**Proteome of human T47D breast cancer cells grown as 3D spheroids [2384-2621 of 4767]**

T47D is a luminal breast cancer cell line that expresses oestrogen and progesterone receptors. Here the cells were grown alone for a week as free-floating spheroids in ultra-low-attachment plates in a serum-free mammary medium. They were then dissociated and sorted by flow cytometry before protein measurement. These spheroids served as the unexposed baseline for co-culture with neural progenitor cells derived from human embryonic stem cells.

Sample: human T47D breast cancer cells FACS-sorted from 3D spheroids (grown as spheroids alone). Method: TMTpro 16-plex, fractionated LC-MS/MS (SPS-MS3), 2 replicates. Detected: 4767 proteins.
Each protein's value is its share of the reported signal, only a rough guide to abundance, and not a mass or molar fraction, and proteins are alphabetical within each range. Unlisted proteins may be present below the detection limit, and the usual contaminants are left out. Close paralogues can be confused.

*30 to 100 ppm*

| Gene | Name |
| --- | --- |
| ACADSB | Short/branched chain specific acyl-CoA dehydrogenase, mitochondrial |
| ACOT8 | Acyl-coenzyme A thioesterase 8 |
| ACTC1 | Actin, alpha cardiac muscle 1 |
| AGRN | Agrin |
| AKT1 | RAC-alpha serine/threonine-protein kinase |
| AMOT | Angiomotin |
| ANKRD13A | Ankyrin repeat domain-containing protein 13A |
| ARHGAP5 | Rho GTPase-activating protein 5 |
| ARIH1 | E3 ubiquitin-protein ligase ARIH1 |
| ARL8A | ADP-ribosylation factor-like protein 8A |
| ARPC1A | Actin-related protein 2/3 complex subunit 1A |
| ATL3 | Atlastin-3 |
| ATPAF1 | ATP synthase mitochondrial F1 complex assembly factor 1 |
| BANF1 | Barrier-to-autointegration factor |
| BCAP31 | B-cell receptor-associated protein 31 |
| BCAT1 | Branched-chain-amino-acid aminotransferase, cytosolic |
| BCL2L1 | Bcl-2-like protein 1 |
| BIN1 | Myc box-dependent-interacting protein 1 |
| CALCOCO1 | Calcium-binding and coiled-coil domain-containing protein 1 |
| CAMK1D | Calcium/calmodulin-dependent protein kinase type 1D |
| CAMK2G | Calcium/calmodulin-dependent protein kinase type II subunit gamma |
| CAMSAP3 | Calmodulin-regulated spectrin-associated protein 3 |
| CARHSP1 | Calcium-regulated heat-stable protein 1 |
| CARMIL1 | F-actin-uncapping protein LRRC16A |
| CC2D1B | Coiled-coil and C2 domain-containing protein 1B |
| CCDC12 | Coiled-coil domain-containing protein 12 |
| CCDC50 | Coiled-coil domain-containing protein 50 |
| CCS | Copper chaperone for superoxide dismutase |
| CDC123 | Translation initiation factor eIF2 assembly protein |
| CDCP1 | CUB domain-containing protein 1 |
| CHKA | Choline kinase alpha |
| CHLSN | Protein cholesin |
| CHMP2B | Charged multivesicular body protein 2b |
| CIC | Protein capicua homolog |
| CLASP1 | CLIP-associating protein 1 |
| CLMN | Calmin |
| COG7 | Conserved oligomeric Golgi complex subunit 7 |
| COL3A1 | Collagen alpha-1(III) chain |
| COL5A1 | Collagen alpha-1(V) chain |
| COL6A1 | Collagen alpha-1(VI) chain |
| COMMD1 | COMM domain-containing protein 1 |
| CPQ | Carboxypeptidase Q |
| CRTAP | Cartilage-associated protein |
| CSNK1D | Casein kinase I isoform delta |
| DCAF1 | DDB1- and CUL4-associated factor 1 |
| DDHD2 | Triacylglycerol hydrolase DDHD2 |
| DDOST | Dolichyl-diphosphooligosaccharide--protein glycosyltransferase 48 kDa subunit |
| DDX47 | Probable ATP-dependent RNA helicase DDX47 |
| DECR2 | Peroxisomal 2,4-dienoyl-CoA reductase [(3E)-enoyl-CoA-producing] |
| DHPS | Deoxyhypusine synthase |
| DHRS11 | Dehydrogenase/reductase SDR family member 11 |
| DHRS2 | Dehydrogenase/reductase SDR family member 2, mitochondrial |
| DHX36 | ATP-dependent DNA/RNA helicase DHX36 |
| DLG5 | Disks large homolog 5 |
| DNAAF5 | Dynein axonemal assembly factor 5 |
| DNAH9 | Dynein axonemal heavy chain 9 |
| DNMBP | Dynamin-binding protein |
| DPM1 | Dolichol-phosphate mannosyltransferase subunit 1 |
| DTNBP1 | Dysbindin |
| DYNLRB1 | Dynein light chain roadblock-type 1 |
| E9PSI1 | Transmembrane 9 superfamily member |
| EDF1 | Endothelial differentiation-related factor 1 |
| EEF2K | Eukaryotic elongation factor 2 kinase |
| EGLN1 | Egl nine homolog 1 |
| EIF2B5 | Translation initiation factor eIF2B subunit epsilon |
| ELAPOR1 | Endosome/lysosome-associated apoptosis and autophagy regulator 1 |
| ELMO2 | Engulfment and cell motility protein 2 |
| ELP5 | Elongator complex protein 5 |
| ENO3 | Beta-enolase |
| EPHA2 | Ephrin type-A receptor 2 |
| EXOC5 | Exocyst complex component 5 |
| EXOSC4 | Exosome complex component RRP41 |
| EXOSC5 | Exosome complex component RRP46 |
| FN1 | Fibronectin |
| FRYL | Protein furry homolog-like |
| FTL | Ferritin light chain |
| GAMT | Guanidinoacetate N-methyltransferase |
| GLG1 | Golgi apparatus protein 1 |
| GPD2 | Glycerol-3-phosphate dehydrogenase, mitochondrial |
| GPX1 | Glutathione peroxidase 1 |
| GPX4 | Phospholipid hydroperoxide glutathione peroxidase GPX4 |
| GSDME | Gasdermin-E |
| GTF2A1 | Transcription initiation factor IIA subunit 1 |
| GTF2B | Transcription initiation factor IIB |
| GTF3C1 | General transcription factor 3C polypeptide 1 |
| H1-10 | Histone H1.10 |
| HDHD2 | Haloacid dehalogenase-like hydrolase domain-containing protein 2 |
| HELZ | Probable helicase with zinc finger domain |
| HERC4 | Probable E3 ubiquitin-protein ligase HERC4 |
| HLA-B | HLA class I histocompatibility antigen, B alpha chain |
| HSPA2 | Heat shock-related 70 kDa protein 2 |
| IGBP1 | Immunoglobulin-binding protein 1 |
| IKBKB | Inhibitor of nuclear factor kappa-B kinase subunit beta |
| INTS13 | Integrator complex subunit 13 |
| IRF2BPL | Probable E3 ubiquitin-protein ligase IRF2BPL |
| KDM5C | Lysine-specific demethylase 5C |
| KIF21A | Kinesin-like protein KIF21A |
| KIFC1 | Kinesin-like protein KIFC1 |
| LCMT1 | Leucine carboxyl methyltransferase 1 |
| LDLR | Low-density lipoprotein receptor |
| LXN | Latexin |
| MAD2L1 | Mitotic spindle assembly checkpoint protein MAD2A |
| MAGI1 | Membrane-associated guanylate kinase, WW and PDZ domain-containing protein 1 |
| MAN2B2 | Epididymis-specific alpha-mannosidase |
| MDP1 | Magnesium-dependent phosphatase 1 |
| METAP2 | Methionine aminopeptidase 2 |
| MIF | Macrophage migration inhibitory factor |
| MINPP1 | Multiple inositol polyphosphate phosphatase 1 |
| MOCS3 | Adenylyltransferase and sulfurtransferase MOCS3 |
| MON2 | Protein MON2 homolog |
| MPDZ | Multiple PDZ domain protein |
| MRPL17 | Large ribosomal subunit protein bL17m |
| MRPL24 | Large ribosomal subunit protein uL24m |
| MRPL28 | Large ribosomal subunit protein bL28m |
| MRPL40 | Large ribosomal subunit protein mL40 |
| MRPL44 | Large ribosomal subunit protein mL44 |
| MRPL9 | Large ribosomal subunit protein bL9m |
| MRPS25 | Small ribosomal subunit protein mS25 |
| MTMR6 | Phosphatidylinositol-3,5-bisphosphate 3-phosphatase MTMR6 |
| MTOR | Serine/threonine-protein kinase mTOR |
| NCAPG | Condensin complex subunit 3 |
| NCAPH | Condensin complex subunit 2 |
| NDUFA10 | NADH dehydrogenase [ubiquinone] 1 alpha subcomplex subunit 10, mitochondrial |
| NDUFA6 | NADH dehydrogenase [ubiquinone] 1 alpha subcomplex subunit 6 |
| NDUFS4 | NADH dehydrogenase [ubiquinone] iron-sulfur protein 4, mitochondrial |
| NEDD4L | E3 ubiquitin-protein ligase NEDD4-like |
| NISCH | Nischarin |
| NNT | NAD(P) transhydrogenase, mitochondrial |
| NSL1 | Kinetochore-associated protein NSL1 homolog |
| NT5C3A | Cytosolic 5'-nucleotidase 3A |
| NUDT1 | Oxidized purine nucleoside triphosphate hydrolase |
| NUMB | Protein numb homolog |
| NUP188 | Nucleoporin NUP188 |
| OCLN | Occludin |
| OGFOD1 | Prolyl 3-hydroxylase OGFOD1 |
| PANK1 | Pantothenate kinase 1 |
| PANK4 | 4'-phosphopantetheine phosphatase |
| PBRM1 | Protein polybromo-1 |
| PCNP | PEST proteolytic signal-containing nuclear protein |
| PDE4DIP | Myomegalin |
| PDXK | Pyridoxal kinase |
| PELO | Protein pelota homolog |
| PFDN5 | Prefoldin subunit 5 |
| PIH1D1 | PIH1 domain-containing protein 1 |
| PIP4K2A | Phosphatidylinositol 5-phosphate 4-kinase type-2 alpha |
| PIP4K2B | Phosphatidylinositol 5-phosphate 4-kinase type-2 beta |
| PKN1 | Serine/threonine-protein kinase N1 |
| PLEKHA6 | Pleckstrin homology domain-containing family A member 6 |
| PNISR | Arginine/serine-rich protein PNISR |
| POGZ | Pogo transposable element with ZNF domain |
| POLR2C | DNA-directed RNA polymerase II subunit RPB3 |
| PPM1B | Protein phosphatase 1B |
| PPP3CA | Protein phosphatase 3 catalytic subunit alpha |
| PRKAR2B | cAMP-dependent protein kinase type II-beta regulatory subunit |
| PSMB8 | Proteasome subunit beta type-8 |
| PSMB9 | Proteasome subunit beta type-9 |
| PSME3IP1 | PSME3-interacting protein |
| PSMF1 | Proteasome inhibitor PI31 subunit |
| QNG1 | Queuosine 5'-phosphate N-glycosylase/hydrolase |
| QRICH1 | Transcriptional regulator QRICH1 |
| QSOX2 | Sulfhydryl oxidase 2 |
| RABAC1 | Prenylated Rab acceptor protein 1 |
| RABEPK | Rab9 effector protein with kelch motifs |
| RABGGTB | Geranylgeranyl transferase type-2 subunit beta |
| RAC2 | Ras-related C3 botulinum toxin substrate 2 |
| RBM33 | RNA-binding protein 33 |
| RBM5 | RNA-binding protein 5 |
| RCL1 | RNA 3'-terminal phosphate cyclase-like protein |
| RIF1 | Telomere-associated protein RIF1 |
| RIOX1 | Ribosomal oxygenase 1 |
| RPL36AL | Ribosomal protein eL42-like |
| RPS23 | Small ribosomal subunit protein uS12 |
| RPS29 | Small ribosomal subunit protein uS14 |
| RRAS | Ras-related protein R-Ras |
| RRP15 | RRP15-like protein |
| RTCA | RNA 3'-terminal phosphate cyclase |
| SCAF1 | Splicing factor, arginine/serine-rich 19 |
| SEC24B | Protein transport protein Sec24B |
| SGF29 | SAGA-associated factor 29 |
| SH3BGRL | Adapter SH3BGRL |
| SLC25A24 | Mitochondrial adenyl nucleotide antiporter SLC25A24 |
| SLC25A3 | Solute carrier family 25 member 3 |
| SMN1 | Survival motor neuron protein |
| SNAP29 | Synaptosomal-associated protein 29 |
| SORBS3 | Vinexin |
| SP100 | Nuclear autoantigen Sp-100 |
| SPATA20 | Spermatogenesis-associated protein 20 |
| SPC24 | Kinetochore protein Spc24 |
| SPC25 | Kinetochore protein Spc25 |
| SPECC1L | Cytospin-A |
| SQOR | Sulfide:quinone oxidoreductase, mitochondrial |
| STK26 | Serine/threonine-protein kinase 26 |
| STK38 | Serine/threonine-protein kinase 38 |
| STK4 | Serine/threonine-protein kinase 4 |
| STRBP | Spermatid perinuclear RNA-binding protein |
| STRIP1 | Striatin-interacting protein 1 |
| STX6 | Syntaxin-6 |
| STXBP3 | Syntaxin-binding protein 3 |
| SUZ12 | Polycomb protein SUZ12 |
| SYNGR2 | Synaptogyrin-2 |
| SYNM | Synemin |
| TAF6 | Transcription initiation factor TFIID subunit 6 |
| TBC1D22A | TBC1 domain family member 22A |
| TIGAR | Fructose-2,6-bisphosphatase TIGAR |
| TIMM13 | Mitochondrial import inner membrane translocase subunit Tim13 |
| TK1 | Thymidine kinase, cytosolic |
| TMED4 | Transmembrane emp24 domain-containing protein 4 |
| TNPO3 | Transportin-3 |
| TOM1 | Target of Myb1 membrane trafficking protein |
| TRAPPC12 | Trafficking protein particle complex subunit 12 |
| TRAPPC6B | Trafficking protein particle complex subunit 6B |
| TRIO | Triple functional domain protein |
| TRIP12 | E3 ubiquitin-protein ligase TRIP12 |
| TRPS1 | Zinc finger transcription factor Trps1 |
| TUBGCP2 | Gamma-tubulin complex component 2 |
| UBE2C | Ubiquitin-conjugating enzyme E2 C |
| UBE2V2 | Ubiquitin-conjugating enzyme E2 variant 2 |
| UBR7 | Putative E3 ubiquitin-protein ligase UBR7 |
| USP24 | Ubiquitin carboxyl-terminal hydrolase 24 |
| USP48 | Ubiquitin carboxyl-terminal hydrolase 48 |
| UTP14A | U3 small nucleolar RNA-associated protein 14 homolog A |
| VPS29 | Vacuolar protein sorting-associated protein 29 |
| VPS33B | Vacuolar protein sorting-associated protein 33B |
| VPS51 | Vacuolar protein sorting-associated protein 51 homolog |
| VPS53 | Vacuolar protein sorting-associated protein 53 homolog |
| WASL | Actin nucleation-promoting factor WASL |
| WDR11 | WD repeat-containing protein 11 |
| WDR55 | WD repeat-containing protein 55 |
| WDR73 | Integrator complex assembly factor WDR73 |
| XAB2 | Pre-mRNA-splicing factor SYF1 |
| YTHDC1 | YTH domain-containing protein 1 |
| ZC3H18 | Zinc finger CCCH domain-containing protein 18 |
| ZCCHC8 | Zinc finger CCHC domain-containing protein 8 |
| ZFYVE1 | Zinc finger FYVE domain-containing protein 1 |
| ZHX3 | Zinc fingers and homeoboxes protein 3 |
| ZMYND8 | MYND-type zinc finger-containing chromatin reader ZMYND8 |
| ZNF26 | Zinc finger protein 26 |
| ZNF318 | Zinc finger protein 318 |